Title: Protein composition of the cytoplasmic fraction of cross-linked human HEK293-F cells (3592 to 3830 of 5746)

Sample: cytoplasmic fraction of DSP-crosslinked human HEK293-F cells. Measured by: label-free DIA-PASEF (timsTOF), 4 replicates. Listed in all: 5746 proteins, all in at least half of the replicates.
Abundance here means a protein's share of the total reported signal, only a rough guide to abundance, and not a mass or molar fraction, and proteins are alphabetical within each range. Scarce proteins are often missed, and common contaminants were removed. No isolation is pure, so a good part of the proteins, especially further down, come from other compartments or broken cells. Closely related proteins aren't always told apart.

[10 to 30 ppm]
• Lysophosphatidylserine lipase ABHD12 (ABHD12): usual location: endoplasmic reticulum
• Acetyl-coenzyme A synthetase, cytoplasmic (ACSS2): usual location: cytoplasm and cytosol
• Agrin (AGRN): usual location: secreted and extracellular space
• Adenosylhomocysteinase 3 (AHCYL2): usual location: cytoplasm and microsome
• GDP-Man:Man(3)GlcNAc(2)-PP-Dol alpha-1,2-mannosyltransferase (ALG11): usual location: endoplasmic reticulum
• Ankyrin 2 (ANK2)
• Anillin (ANLN): usual location: nucleus and cytoplasm
• AP-1 complex subunit gamma-like 2 (AP1G2): usual location: Golgi and cytoplasmic vesicle membrane
• Amyloid beta precursor protein binding family B member 1 (APBB1): usual location: cell membrane and cytoplasm
• Cotranscriptional regulator ARB2A (ARB2A): usual location: nucleus and cytoplasm
• AT-rich interactive domain-containing protein 1A (ARID1A): usual location: nucleus
• AT-rich interactive domain-containing protein 3A (ARID3A): usual location: nucleus and cytoplasm
• ADP-ribosylation factor-like protein 6-interacting protein 4 (ARL6IP4)
• LisH domain-containing protein ARMC9 (ARMC9): usual location: cytoplasm and cytoskeleton
• Alpha-tubulin N-acetyltransferase 1 (ATAT1): usual location: cytoplasm and membrane
• Activating transcription factor 7-interacting protein 1 (ATF7IP): usual location: nucleus
• Autophagy-related protein 16-1 (ATG16L1): usual location: cytoplasm and preautophagosomal structure membrane
• Autophagy-related protein 2 homolog B (ATG2B): usual location: preautophagosomal structure membrane and lipid droplet
• Cysteine protease ATG4C (ATG4C): usual location: cytoplasm
• Autophagy protein 5 (ATG5): usual location: cytoplasm and preautophagosomal structure membrane
• Beta-2-microglobulin (B2M): usual location: secreted and cell surface
• B-cell CLL/lymphoma 7 protein family member C (BCL7C)
• Vesicle transport protein SEC20 (BNIP1): usual location: endoplasmic reticulum and mitochondrion
• Protein BUD31 homolog (BUD31): usual location: nucleus
• Uncharacterized protein C1orf122 (C1orf122)
• UPF0690 protein C1orf52 (C1orf52)
• Calcium/calmodulin-dependent protein kinase type II subunit gamma (CAMK2G): usual location: sarcoplasmic reticulum membrane
• Calmodulin-regulated spectrin-associated protein 1 (CAMSAP1): usual location: cytoplasm and cytoskeleton
• Calmodulin-regulated spectrin-associated protein 3 (CAMSAP3): usual location: cytoplasm and cytoskeleton
• Calpain-7 (CAPN7): usual location: nucleus
• Cell division cycle protein 20 homolog (CDC20): usual location: cytoplasm and cytoskeleton
• Mitochondrial tRNA methylthiotransferase CDK5RAP1 (CDK5RAP1): usual location: mitochondrion
• Centromere protein V (CENPV): usual location: chromosome and centromere
• Cilia- and flagella-associated protein 298 (CFAP298): usual location: cytoplasm and cytoskeleton
• Rab proteins geranylgeranyltransferase component A 2 (CHML): usual location: cytoplasm and cytosol
• Charged multivesicular body protein 1b (CHMP1B): usual location: cytoplasm and cytosol
• Calponin-2 (CNN2)
• Protein canopy homolog 4 (CNPY4): usual location: secreted
• Collagen alpha-1(XIV) chain (COL14A1): usual location: secreted and extracellular space
• COMM domain-containing protein 3 (COMMD3): usual location: cytoplasm and nucleus
• Coronin-1A (CORO1A): usual location: cytoplasm and cytoskeleton
• CREB-regulated transcription coactivator 1 (CRTC1): usual location: cytoplasm and nucleus
• RNA polymerase II subunit A C-terminal domain phosphatase (CTDP1): usual location: nucleus and cytoplasm
• Alpha-catulin (CTNNAL1): usual location: cytoplasm and cytoskeleton
• RNA polymerase-associated protein CTR9 homolog (CTR9): usual location: nucleus
• Death domain-associated protein 6 (DAXX): usual location: cytoplasm and nucleus
• Lipoamide acyltransferase component of branched-chain alpha-keto acid dehydrogenase complex, mitochondrial (DBT): usual location: mitochondrion
• DDB1- and CUL4-associated factor 1 (DCAF1): usual location: cytoplasm and nucleus
• DDB1- and CUL4-associated factor 16 (DCAF16): usual location: nucleus
• ATP-dependent RNA helicase DDX19B (DDX19B): usual location: cytoplasm and nucleus
• Dihydroorotate dehydrogenase (quinone), mitochondrial (DHODH): usual location: mitochondrion
• 2-oxoadipate dehydrogenase complex component E1 (DHTKD1): usual location: mitochondrion
• Pre-mRNA-splicing factor ATP-dependent RNA helicase PRP16 (DHX38): usual location: nucleus
• DmX-like protein 1 (DMXL1)
• Dihydropyrimidinase-related protein 4 (DPYSL4): usual location: cytoplasm
• Dual specificity protein phosphatase 12 (DUSP12): usual location: nucleus and cytoplasm
• Dual specificity protein phosphatase 9 (DUSP9): usual location: cytoplasm
• Dymeclin (DYM): usual location: cytoplasm and Golgi
• Elongator complex protein 4 (ELP4): usual location: cytoplasm and nucleus
• Echinoderm microtubule-associated protein-like 1 (EML1): usual location: cytoplasm and perinuclear region
• Protein phosphatase EYA3 (EYA3): usual location: cytoplasm and nucleus
• Junctional adhesion molecule A (F11R): usual location: cell junction and tight junction
• F-box/LRR-repeat protein 18 (FBXL18)
• F-box/WD repeat-containing protein 11 (FBXW11): usual location: cytoplasm and nucleus
• Four and a half LIM domains protein 3 (FHL3): usual location: nucleus and cytoplasm
• Folliculin (FLCN): usual location: lysosome and cytoplasm
• Protein furry homolog-like (FRYL)
• tRNA (cytidine(32)/guanosine(34)-2'-O)-methyltransferase (FTSJ1): usual location: cytoplasm and nucleus
• FYVE and coiled-coil domain-containing protein 1 (FYCO1): usual location: cytoplasmic vesicle and autophagosome
• Polypeptide N-acetylgalactosaminyltransferase 2 (GALNT2): usual location: Golgi and secreted
• Lysophospholipase D GDPD1 (GDPD1): usual location: cytoplasm and membrane
• Glucose-induced degradation protein 4 homolog (GID4)
• DNA replication complex GINS protein SLD5 (GINS4): usual location: nucleus and chromosome
• Golgi-associated PDZ and coiled-coil motif-containing protein (GOPC): usual location: cytoplasm and Golgi
• G patch domain-containing protein 11 (GPATCH11): usual location: chromosome and centromere
• Glypican-4 (GPC4): usual location: cell membrane and secreted
• Glycerol-3-phosphate dehydrogenase, mitochondrial (GPD2): usual location: mitochondrion
• Integral membrane protein GPR180 (GPR180): usual location: membrane
• Golgi pH regulator A (GPR89A/GPR89B): usual location: Golgi
• Probable glutathione peroxidase 8 (GPX8): usual location: membrane
• G protein-coupled receptor kinase 6 (GRK6): usual location: membrane
• Progranulin (GRN): usual location: secreted and lysosome
• Glucoside xylosyltransferase 1 (GXYLT1): usual location: membrane
• HAUS augmin-like complex subunit 2 (HAUS2): usual location: cytoplasm and cytoskeleton
• E3 ubiquitin-protein ligase HERC2 (HERC2): usual location: cytoplasm and cytoskeleton
• Adenosine 5'-monophosphoramidase HINT2 (HINT2): usual location: mitochondrion
• Heterogeneous nuclear ribonucleoprotein L-like (HNRNPLL)
• 3-keto-steroid reductase/17-beta-hydroxysteroid dehydrogenase 7 (HSD17B7): usual location: endoplasmic reticulum
• Inverted formin-2 (INF2): usual location: cytoplasm and perinuclear region
• Integrator complex subunit 14 (INTS14): usual location: nucleus
• Integrator complex subunit 3 (INTS3): usual location: nucleus and cytoplasm
• Interleukin-1 receptor-associated kinase 1 (IRAK1): usual location: cytoplasm and nucleus
• Probable E3 ubiquitin-protein ligase IRF2BPL (IRF2BPL): usual location: nucleus
• BTB/POZ domain-containing protein KCTD5 (KCTD5): usual location: cytoplasm and cytosol
• Dyslexia-associated protein KIAA0319-like protein (KIAA0319L): usual location: cytoplasmic granule membrane and Golgi
• Kinesin-like protein KIFC1 (KIFC1): usual location: nucleus and cytoplasm
• Kinase suppressor of Ras 1 (KSR1): usual location: cytoplasm and membrane
• Leukocyte receptor cluster member 1 (LENG1)
• LYR motif-containing protein 4 (LYRM4): usual location: mitochondrion and nucleus
• m-AAA protease-interacting protein 1, mitochondrial (MAIP1): usual location: mitochondrion
• Alpha-mannosidase 2C1 (MAN2C1): usual location: cytoplasm
• Mitogen-activated protein kinase kinase kinase 20 (MAP3K20): usual location: cytoplasm and nucleus
• Mitogen-activated protein kinase kinase kinase kinase 5 (MAP4K5): usual location: cytoplasm
• MAP7 domain-containing protein 3 (MAP7D3): usual location: cytoplasm and cytoskeleton
• Serine/threonine-protein kinase MARK2 (MARK2)
• Myc-associated zinc finger protein (MAZ): usual location: nucleus
• Methyltransferase-like 26 (METTL26)
• Major facilitator superfamily domain-containing protein 10 (MFSD10): usual location: nucleus and cell membrane
• Transport and Golgi organization protein 1 homolog (MIA3): usual location: endoplasmic reticulum
• [F-actin]-monooxygenase MICAL3 (MICAL3): usual location: cytoplasm and cell cortex
• Ubiquitin carboxyl-terminal hydrolase MINDY-1 (MINDY1)
• Large ribosomal subunit protein uL16m (MRPL16): usual location: mitochondrion
• Large ribosomal subunit protein uL2m (MRPL2): usual location: mitochondrion
• Large ribosomal subunit protein bL20m (MRPL20): usual location: mitochondrion
• Large ribosomal subunit protein bL28m (MRPL28): usual location: mitochondrion
• Large ribosomal subunit protein bL34m (MRPL34): usual location: mitochondrion
• Large ribosomal subunit protein uL29m (MRPL47): usual location: mitochondrion
• Small ribosomal subunit protein mS35 (MRPS35): usual location: mitochondrion
• Small ribosomal subunit protein uS5m (MRPS5): usual location: mitochondrion
• Methionine-R-sulfoxide reductase B2, mitochondrial (MSRB2): usual location: mitochondrion
• Myotubularin (MTM1): usual location: cytoplasm and cell membrane
• Myelin expression factor 2 (MYEF2)
• Unconventional myosin-Ie (MYO1E): usual location: cytoplasm and cytoskeleton
• Glutamine-dependent NAD(+) synthetase (NADSYN1)
• Probable N-acetyltransferase 14 (NAT14)
• Condensin-2 complex subunit D3 (NCAPD3): usual location: nucleus
• NCK-interacting protein with SH3 domain (NCKIPSD): usual location: nucleus
• Nectin-2 (NECTIN2): usual location: cell membrane
• Neudesin (NENF): usual location: secreted and extracellular space
• Neurofibromin (NF1): usual location: nucleus and nucleolus
• Nuclear factor NF-kappa-B p100 subunit (NFKB2): usual location: nucleus and cytoplasm
• Nucleolar complex protein 2 homolog (NOC2L): usual location: nucleus and nucleoplasm
• Nucleolar protein 16 (NOP16): usual location: nucleus and nucleolus
• Nucleoporin 160 (NUP160)
• Nucleoporin NUP188 (NUP188): usual location: nucleus and nuclear pore complex
• OCIA domain-containing protein 1 (OCIAD1): usual location: endosome
• Prolyl 3-hydroxylase OGFOD1 (OGFOD1): usual location: cytoplasm and nucleus
• Prolyl 3-hydroxylase 2 (P3H2): usual location: endoplasmic reticulum and sarcoplasmic reticulum
• RNA polymerase II-associated factor 1 homolog (PAF1): usual location: nucleus
• PALM2-AKAP2 fusion protein (PALM2AKAP2): usual location: apical cell membrane
• Propionyl-CoA carboxylase alpha chain, mitochondrial (PCCA): usual location: mitochondrion
• Peroxisomal membrane protein 11B (PEX11B): usual location: peroxisome
• Peroxisomal membrane protein PEX14 (PEX14): usual location: peroxisome
• Phosphoglycerate kinase 2 (PGK2): usual location: cytoplasm
• Type 1 phosphatidylinositol 4,5-bisphosphate 4-phosphatase (PIP4P1): usual location: late endosome membrane and lysosome
• Serine/threonine-protein kinase PLK1 (PLK1): usual location: nucleus and chromosome
• Pleiotropic regulator 1 (PLRG1): usual location: nucleus
• Serine/threonine-protein phosphatase 1 regulatory subunit 10 (PPP1R10): usual location: nucleus and chromosome
• Serine/threonine-protein phosphatase 2B catalytic subunit beta isoform (PPP3CB): usual location: cytoplasm
• Protein kinase C zeta type (PRKCZ): usual location: cytoplasm and endosome
• Vitamin K-dependent protein S (PROS1): usual location: secreted
• Phosphoribosyltransferase domain-containing protein 1 (PRTFDC1)
• Polypyrimidine tract-binding protein 3 (PTBP3)
• Small ribosomal subunit protein mS39 (PTCD3): usual location: mitochondrion
• Prostate tumor-overexpressed gene 1 protein (PTOV1): usual location: cytoplasm and nucleus
• Tyrosine-protein phosphatase non-receptor type 12 (PTPN12): usual location: cytoplasm and cell junction
• Receptor-type tyrosine-protein phosphatase F (PTPRF): usual location: membrane
• Peptidyl-tRNA hydrolase 2, mitochondrial (PTRH2): usual location: mitochondrion
• Transcriptional regulator QRICH1 (QRICH1): usual location: nucleus and cytoplasm
• Ras-related protein Rab-28 (RAB28): usual location: cell membrane and cytoplasm
• Ras-related protein Rab-34 (RAB34): usual location: cytoplasm and Golgi
• Prenylated Rab acceptor protein 1 (RABAC1): usual location: cell membrane and cytoplasm
• Rab9 effector protein with kelch motifs (RABEPK): usual location: cytoplasm and endosome membrane
• Rab5 GDP/GTP exchange factor (RABGEF1): usual location: cytoplasm and early endosome
• Guanine nucleotide exchange factor MSS4 (RABIF)
• Ral GTPase-activating protein subunit alpha-2 (RALGAPA2): usual location: cytoplasm
• RNA-binding protein Raly (RALY): usual location: nucleus
• Rap guanine nucleotide exchange factor 2 (RAPGEF2): usual location: cytoplasm and perinuclear region
• RNA-binding protein 25 (RBM25): usual location: nucleus and cytoplasm
• REST corepressor 1 (RCOR1): usual location: nucleus
• Mitochondrial Rho GTPase 1 (RHOT1): usual location: mitochondrion
• Telomere-associated protein RIF1 (RIF1): usual location: nucleus and chromosome
• RILP-like protein 1 (RILPL1): usual location: cytoplasm and cytosol
• RAD50-interacting protein 1 (RINT1): usual location: cytoplasm and endoplasmic reticulum
• RING finger protein 141 (RNF141): usual location: membrane
• E3 ubiquitin-protein ligase RNF25 (RNF25): usual location: cytoplasm
• Reticulon-1 (RTN1): usual location: endoplasmic reticulum and Golgi
• Spindle assembly abnormal protein 6 homolog (SASS6): usual location: cytoplasm and cytoskeleton
• Protein strawberry notch homolog 1 (SBNO1): usual location: nucleus
• Secretory carrier-associated membrane protein 4 (SCAMP4): usual location: membrane
• Sec1 family domain-containing protein 2 (SCFD2)
• Stromal cell-derived factor 2 (SDF2): usual location: secreted
• Protein adenylyltransferase SelO, mitochondrial (SELENOO): usual location: mitochondrion
• Secretion-regulating guanine nucleotide exchange factor (SERGEF): usual location: cytoplasm and nucleus
• Serpin B9 (SERPINB9): usual location: cytoplasm
• SH2 domain-containing protein 4A (SH2D4A): usual location: cytoplasm
• Spindle and kinetochore-associated protein 3 (SKA3): usual location: cytoplasm and cytoskeleton
• SLAIN motif-containing protein 2 (SLAIN2): usual location: cytoplasm and cytoskeleton
• Solute carrier family 12 member 2 (SLC12A2): usual location: basolateral cell membrane
• Tricarboxylate transport protein, mitochondrial (SLC25A1): usual location: mitochondrion
• SWI/SNF complex subunit SMARCC2 (SMARCC2): usual location: nucleus
• Serine/threonine-protein kinase SMG1 (SMG1): usual location: nucleus and cytoplasm
• Nonsense-mediated mRNA decay factor SMG9 (SMG9)
• WD40 repeat-containing protein SMU1 (SMU1): usual location: cytoplasm and nucleus
• Clathrin coat assembly protein AP180 (SNAP91): usual location: cell membrane and membrane
• SNW domain-containing protein 1 (SNW1): usual location: nucleus
• SPATS2-like protein (SPATS2L): usual location: cytoplasm and nucleus
• Spectrin beta chain (SPTBN2)
• StAR-related lipid transfer protein 7, mitochondrial (STARD7): usual location: mitochondrion
• Double-stranded RNA-binding protein Staufen homolog 2 (STAU2): usual location: cytoplasm and nucleus
• Serine/threonine-protein kinase 38 (STK38): usual location: nucleus and cytoplasm
• Syntaxin-16 (STX16): usual location: Golgi and cytoplasm
• Syntaxin-18 (STX18): usual location: endoplasmic reticulum and Golgi
• Syntaxin-4 (STX4): usual location: cell membrane and cell projection
• Serine/threonine-protein kinase TAO3 (TAOK3): usual location: cytoplasm and cell membrane
• TBC1 domain family member 1 (TBC1D1): usual location: nucleus
• TBC1 domain family member 10A (TBC1D10A): usual location: cell projection and microvillus
• Tyrosyl-DNA phosphodiesterase 1 (TDP1): usual location: nucleus and cytoplasm
• Transcription elongation factor, mitochondrial (TEFM): usual location: mitochondrion
• Tuftelin-interacting protein 11 (TFIP11): usual location: cytoplasm and nucleus
• Serine/threonine-protein kinase tousled-like 2 (TLK2): usual location: nucleus and nucleoplasm
• Transmembrane 9 superfamily member 4 (TM9SF4): usual location: membrane and Golgi
• Membralin (TMEM259): usual location: endoplasmic reticulum
• Torsin-1A (TOR1A): usual location: endoplasmic reticulum and nucleus
• Apoptosis-stimulating of p53 protein 2 (TP53BP2): usual location: cytoplasm and perinuclear region
• Tripartite motif-containing protein 26 (TRIM26): usual location: cytoplasm and nucleus
• Trophinin (TRO)
• tRNA 2'-phosphotransferase 1 (TRPT1)
• Tetratricopeptide repeat protein 21B (TTC21B): usual location: cytoplasm and cytoskeleton
• Tetratricopeptide repeat protein 9C (TTC9C)
• Protein tweety homolog 3 (TTYH3): usual location: cell membrane
• Gamma-tubulin complex component 3 (TUBGCP3): usual location: cytoplasm and cytoskeleton
• Gamma-tubulin complex component 4 (TUBGCP4): usual location: cytoplasm and cytoskeleton
• Thioredoxin domain-containing protein 16 (TXNDC16): usual location: secreted and endoplasmic reticulum
• Ubiquitin-associated domain-containing protein 1 (UBAC1): usual location: cytoplasm
• Regulator of nonsense transcripts 3B (UPF3B): usual location: nucleus and cytoplasm
• Ubiquitin carboxyl-terminal hydrolase 46 (USP46): usual location: cytoplasm
• U3 small nucleolar RNA-associated protein 4 homolog (UTP4): usual location: nucleus and nucleolus
• Utrophin (UTRN): usual location: postsynaptic cell membrane and cytoplasm
• Vesicle-associated membrane protein 8 (VAMP8): usual location: lysosome and early endosome membrane
• Vitamin K epoxide reductase complex subunit 1-like protein 1 (VKORC1L1): usual location: endoplasmic reticulum
• Vacuolar protein sorting-associated protein 18 homolog (VPS18): usual location: late endosome membrane and lysosome
• Vacuolar protein sorting-associated protein 8 homolog (VPS8): usual location: early endosome
• Actin-binding protein WASF1 (WASF1): usual location: cytoplasm and cytoskeleton
• Actin nucleation-promoting factor WASL (WASL): usual location: cytoplasm and cytoskeleton
• WD repeat domain phosphoinositide-interacting protein 3 (WDR45B): usual location: preautophagosomal structure and lysosome
• E3 SUMO-protein ligase ZBED1 (ZBED1): usual location: nucleus and pml body
• Zinc finger protein 24 (ZNF24): usual location: nucleus
• Zinc finger protein 629 (ZNF629): usual location: nucleus